**Protein abundance in nitrogen-starved Pseudomonas aeruginosa PA14 cells (rows 1–220 of 4404)**

Pseudomonas aeruginosa strain UCBPP-PA14, an opportunistic pathogen, was grown to stationary phase in rich broth and then held for 48 hours in MOPS minimal medium containing succinate as a carbon source but no nitrogen source. Without nitrogen the cells stop growing but stay alive and keep making small amounts of protein. Whole-cell proteins were measured by label-free data-independent mass spectrometry.

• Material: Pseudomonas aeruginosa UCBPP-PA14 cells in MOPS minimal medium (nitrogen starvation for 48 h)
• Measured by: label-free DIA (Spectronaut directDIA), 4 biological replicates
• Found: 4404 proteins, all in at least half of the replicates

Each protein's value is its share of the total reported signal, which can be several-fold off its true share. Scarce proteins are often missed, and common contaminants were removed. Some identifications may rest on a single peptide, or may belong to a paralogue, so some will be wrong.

gene,name,share (%)
groEL,Chaperonin GroEL,3.7
tuf1,Elongation factor Tu,3.3
oprF,Major porin and structural outer membrane porin OprF,3
fliC,Flagellin,2
ahpC,Alkyl hydroperoxide reductase C,1.3
PA14_62690,BON domain-containing protein,1.3
hupB,DNA-binding protein HU,1
atpA,ATP synthase subunit alpha,0.93
oprD,"Basic amino acid, basic peptide and imipenem outer membrane porin OprD",0.87
lpdG,Dihydrolipoyl dehydrogenase,0.86
atpD,ATP synthase subunit beta,0.82
gdhB,Glutamate dehydrogenase,0.76
icd,Isocitrate dehydrogenase [NADP],0.75
ybeJ,Putative binding protein component of ABC transporter,0.68
mvaT,"Transcriptional regulator MvaT, P16 subunit",0.61
oprH,PhoP/Q and low Mg2+ inducible outer membrane prote,0.61
azu,Azurin,0.61
acnA,Aconitate hydratase,0.58
fusA1,Elongation factor G,0.58
dnaK,Chaperone protein DnaK,0.58
phaF,Polyhydroxyalkanoate synthesis protein PhaF,0.57
aceA,Pyruvate dehydrogenase E1 component,0.56
osmE,Osmotically inducible lipoprotein OsmE,0.55
glnA,Glutamine synthetase,0.54
PA14_50880,Probable outer membrane protein,0.48
pilA,Pilin,0.48
ygaU,Putative LysM domain protein,0.48
sucC,Succinate--CoA ligase [ADP-forming] subunit beta,0.47
icmP,Insulin-cleaving metalloproteinase outer membrane,0.47
PA14_21220,Usp domain-containing protein,0.47
sucD,Succinate--CoA ligase,0.47
spuD,Putrescine-binding periplasmic protein SpuD,0.46
phaI,Putative poly(Hydroxyalcanoate) granule associated protein,0.45
PA14_12900,Histone-like protein HU form N,0.45
rpoC,DNA-directed RNA polymerase subunit beta',0.44
sodB,Superoxide dismutase,0.44
aceF,Acetyltransferase component of pyruvate dehydrogenase complex,0.42
rpoB,DNA-directed RNA polymerase subunit beta,0.42
PA14_50740,Rick_17kDa_Anti domain-containing protein,0.42
PA14_05510,UPF0312 protein PA14_05510,0.4
katA,Catalase,0.37
clpA,Putative ClpA/B protease ATP binding subunit,0.37
guaB,Inosine-5'-monophosphate dehydrogenase,0.36
PA14_58330,DUF541 domain-containing protein,0.36
PA14_51830,Probable dna-binding stress protein,0.34
tsf,Elongation factor Ts,0.34
ndk,Nucleoside diphosphate kinase,0.32
glnK,Nitrogen regulatory protein PII,0.32
PA14_47120,Carboxypeptidase regulatory-like domain-containing protein,0.32
PA14_13140,DUF1329 domain-containing protein,0.32
arcB,Ornithine carbamoyltransferase,0.3
PA14_64520,Putative bacterioferritin,0.3
braC,Branched-chain amino acid transport protein BraC,0.29
tpx,Thiol peroxidase,0.28
oprG,Outer membrane protein OprG,0.28
rpoA,DNA-directed RNA polymerase subunit alpha,0.28
PA14_16630,"Putative outer membrane protein, OmpA",0.27
PA14_64270,"Putative branched-chain amino acid ABC transporter, periplasmic component",0.27
groES,Co-chaperonin GroES,0.27
mexA,RND multidrug efflux membrane fusion protein MexA,0.26
pagL,Lipid A deacylase,0.26
sucB,Dihydrolipoyllysine-residue succinyltransferase component of 2-oxoglutarate dehydrogenase complex,0.25
pepA,Probable cytosol aminopeptidase,0.25
ansB,Glutaminase-asparaginase,0.25
mucD,Periplasmic serine endoprotease DegP-like,0.24
pctA,Chemotactic transducer PctA,0.24
pnp,Polyribonucleotide nucleotidyltransferase,0.24
arcA,Arginine deiminase,0.24
rpsA,30S ribosomal protein S1,0.23
etfB,Electron transfer flavoprotein beta-subunit,0.23
PA14_64900,Putative binding protein component of ABC transporter,0.23
oprM,Major intrinsic multiple antibiotic resistance efflux outer membrane protein OprM,0.21
rpsD,Small ribosomal subunit protein uS4,0.21
ompP1,Putative outer membrane protein,0.21
prkA,AAA_PrkA domain-containing protein,0.2
rplB,Large ribosomal subunit protein uL2,0.2
acnB,Aconitate hydratase B,0.2
etfA,Electron transfer flavoprotein alpha-subunit,0.2
yafH,Acyl-coenzyme A dehydrogenase,0.2
rplA,Large ribosomal subunit protein uL1,0.19
PA14_04300,DUF1508 domain-containing protein,0.19
sdhA,Succinate dehydrogenase flavoprotein subunit,0.19
hflK,Protein HflK,0.19
ppsA,Phosphoenolpyruvate synthase,0.19
glcB,Malate synthase G,0.19
PA14_68260,Probable c4-dicarboxylate-binding protein,0.18
rplE,Large ribosomal subunit protein uL5,0.18
aotJ,Arginine/ornithine binding protein AotJ,0.18
accC,Biotin carboxylase,0.18
trxA,Thioredoxin,0.18
fda,"Fructose-1,6-bisphosphate aldolase",0.18
atpF,ATP synthase subunit b,0.18
oprE,Anaerobically-induced outer membrane porin OprE,0.17
infB,Translation initiation factor IF-2,0.17
PA14_01490,Putative hemolysin,0.17
rpsG,Small ribosomal subunit protein uS7,0.17
fadB,Fatty acid oxidation complex subunit alpha,0.16
chiC,Chitinase,0.16
PA14_24770,DUF883 domain-containing protein,0.16
maeB,Malic enzyme,0.16
hflC,Protein HflC,0.16
PA14_70480,Putative endoribonuclease L-PSP,0.16
algR,Alginate biosynthesis regulatory protein AlgR,0.16
ntrC,DNA-binding transcriptional regulator NtrC,0.16
clpB,Chaperone protein ClpB,0.16
PA14_25040,Universal stress protein,0.15
oprQ,"Putative outer membrane porin, OprD family",0.15
gltA,Citrate synthase,0.15
prpC,Citrate synthase,0.15
tolB,Tol-Pal system protein TolB,0.15
rpsC,Small ribosomal subunit protein uS3,0.15
rpsB,Small ribosomal subunit protein uS2,0.15
oprL,Peptidoglycan-associated protein,0.15
rplF,Large ribosomal subunit protein uL6,0.15
lptD,LPS-assembly protein LptD,0.15
PA14_20750,Putative chemotaxis signal transduction protein,0.14
PA14_04100,DUF4399 domain-containing protein,0.14
PA14_13130,DUF1302 domain-containing protein,0.14
gabT,4-aminobutyrate aminotransferase,0.14
mexB,Efflux pump membrane transporter,0.14
fptA,Fe(III)-pyochelin outer membrane receptor,0.14
aldH,Putative aldehyde dehydrogenase,0.14
ettA,Energy-dependent translational throttle protein EttA,0.14
carB,Carbamoyl-phosphate synthase large chain,0.14
cysK,Cysteine synthase,0.14
ilvC,Ketol-acid reductoisomerase (NADP(+)),0.14
PA14_06990,Putative exported protein,0.14
rplD,Large ribosomal subunit protein uL4,0.13
rne,Ribonuclease E,0.13
nusA,Transcription termination/antitermination protein NusA,0.13
guaA,GMP synthase [glutamine-hydrolyzing],0.13
rplI,Large ribosomal subunit protein bL9,0.13
cspB,Putative major cold shock protein,0.13
accB,Biotin carboxyl carrier protein of acetyl-CoA carboxylase,0.13
PA14_14300,Putative zinc-binding oxidoreductase,0.13
speC,Putative ornithine decarboxylase,0.13
rplN,Large ribosomal subunit protein uL14,0.12
purA,Adenylosuccinate synthetase,0.12
PA14_02220,Putative chemotaxis transducer,0.12
PA14_59840,Uncharacterized protein,0.12
PA14_21175,"Putative ABC-type phosphate/phosphonate transport system, periplasmic component",0.12
hemX,Putative uroporphyrin-III C-methyltransferase,0.12
rplJ,Large ribosomal subunit protein uL10,0.12
PA14_57480,Putative lipoprotein,0.12
rpsU,Small ribosomal subunit protein bS21,0.12
algP,Alginate regulatory protein AlgP,0.12
sdhB,Succinate dehydrogenase (B subunit),0.12
sucA,Oxoglutarate dehydrogenase (succinyl-transferring),0.12
PA14_36530,DUF2383 domain-containing protein,0.12
rplS,Large ribosomal subunit protein bL19,0.12
gltB,Putative binding protein component of ABC sugar transporter,0.12
PA14_57540,Putative cytochrome c1,0.12
rplY,Large ribosomal subunit protein bL25,0.12
rplK,Large ribosomal subunit protein uL11,0.12
fahA,Fumarylacetoacetase,0.12
cheW,Putative purine-binding chemotaxis protein CheW,0.12
PA14_05060,DUF4426 domain-containing protein,0.12
rpsP,Small ribosomal subunit protein bS16,0.12
rplO,Large ribosomal subunit protein uL15,0.12
PA14_68070,"Putative ABC transporter, periplasmic amino acid-binding protein",0.12
rpsK,Small ribosomal subunit protein uS11,0.12
hfq,RNA-binding protein Hfq,0.11
bamB,Outer membrane protein assembly factor BamB,0.11
cpbD,Chitin-binding protein CbpD,0.11
atpG,ATP synthase gamma chain,0.11
PA14_21820,Peptidyl-prolyl cis-trans isomerase,0.11
fusA2,Elongation factor G,0.11
rplU,Large ribosomal subunit protein bL21,0.11
aspS,Aspartate--tRNA(Asp/Asn) ligase,0.11
rpsE,Small ribosomal subunit protein uS5,0.11
PA14_57570,Ubiquinol-cytochrome c reductase iron-sulfur subunit,0.11
PA14_28050,Putative methyl-accepting chemotaxis protein,0.11
dsbA,Thiol:disulfide interchange protein DsbA,0.11
PA14_64030,DUF2333 family protein,0.11
csy3,CRISPR-associated protein Csy3,0.11
arcC,Carbamate kinase,0.11
PA14_03490,Putative decarboxylase,0.11
PA14_53500,OmpA-like domain-containing protein,0.1
fumC2,Fumarate hydratase class II,0.1
rmlB,"dTDP-glucose 4,6-dehydratase",0.1
spuE,Polyamine transport protein,0.1
PA14_61390,Putative lipoprotein,0.1
dppA3,Di/tripeptide-binding protein 3,0.1
efp,Elongation factor P,0.1
rpsJ,Small ribosomal subunit protein uS10,0.1
oprC,Outer membrane copper receptor OprC,0.099
elbB,Glyoxalase,0.099
htpG,Chaperone protein HtpG,0.099
pepN,Aminopeptidase N,0.098
cysB,Transcriptional regulator CysB,0.098
nuoG,NADH-quinone oxidoreductase,0.096
dacC,Serine-type D-Ala-D-Ala carboxypeptidase,0.096
PA14_67975,Putative outer membrane biogenesis protein,0.095
opbA,Porin,0.095
PA14_04010,Transcriptional regulator,0.094
eno,Enolase,0.094
PA14_33730,Putative dipeptidase,0.094
tolQ,Tol-Pal system protein TolQ,0.094
atpH,ATP synthase subunit delta,0.094
fabG,3-oxoacyl-[acyl-carrier-protein] reductase,0.094
fadA,3-ketoacyl-CoA thiolase,0.094
accA,Acetyl-coenzyme A carboxylase carboxyl transferase subunit alpha,0.093
bamA,Outer membrane protein assembly factor BamA,0.093
PA14_56590,Putative universal stress protein,0.093
lptE,LPS-assembly lipoprotein LptE,0.092
PA14_41640,Putative 4-hydroxy-4-methyl-2-oxoglutarate aldolase,0.091
bfrB,Bacterioferritin,0.091
hupA,Putative DNA-binding protein HU family,0.091
tktA,Transketolase,0.091
acpP,Acyl carrier protein,0.091
pyrG,CTP synthase,0.091
fumC1,Fumarate hydratase class II,0.091
PA14_57510,Putative secreted lipoprotein,0.091
yhiI,Putative membrane fusion protein,0.091
rmlA,Glucose-1-phosphate thymidylyltransferase,0.091
rpsI,Small ribosomal subunit protein uS9,0.09
yhfP,"Putative alcohol dehydrogenase, zinc-containing",0.089
atoB,Acetyl-CoA acetyltransferase,0.089
ttg2D,Putative toluene tolerance protein,0.089
frr,Ribosome-recycling factor,0.089

Chaperonin GroEL, elongation factor Tu, the major outer membrane porin OprF and flagellin lead the list, typical of an abundant bacterial core proteome. Nitrogen-limitation markers rank high: glutamine synthetase GlnA and the PII regulator GlnK, along with the polyhydroxyalkanoate granule proteins PhaF and PhaI, which reflect carbon being stored when nitrogen runs out.